# PF3D7_1111100 Replication factor C subunit 5, putative in Plasmodium falciparum

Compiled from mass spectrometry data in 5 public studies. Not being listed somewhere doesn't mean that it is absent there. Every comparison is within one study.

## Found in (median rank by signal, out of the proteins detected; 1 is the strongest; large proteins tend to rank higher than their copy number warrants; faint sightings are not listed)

• stage V gametocytes; rank 300 of 2300 (1 study)
• gametocytes; rank 610 of 4300 (1 study)
• cultured cells; rank 870 of 3800 (2 studies, 600 to 1100)
• cultured cells (Plasmodium falciparum with Homo sapiens); rank 1200 of 2500 (1 study)
• asexual blood stage (Plasmodium falciparum with Homo sapiens); rank 2000 of 5900 (1 study)

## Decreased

• Plasmodium falciparum parasites in cultured human red blood cells, whole cell lysate | GID2 knockout vs wild type | 1.7× (n=5)
• Plasmodium falciparum IGP2 gametocytes in cultured human red blood cells | DPL deletion vs wild type, day 6 | 2× (n=4)
• Plasmodium falciparum IGP2 gametocytes in cultured human red blood cells | DPL deletion vs wild type, day 9 | 2.9× (n=4)
• Plasmodium falciparum IGP2 gametocytes in cultured human red blood cells | DPL deletion vs wild type, day 12 | 4× (n=4)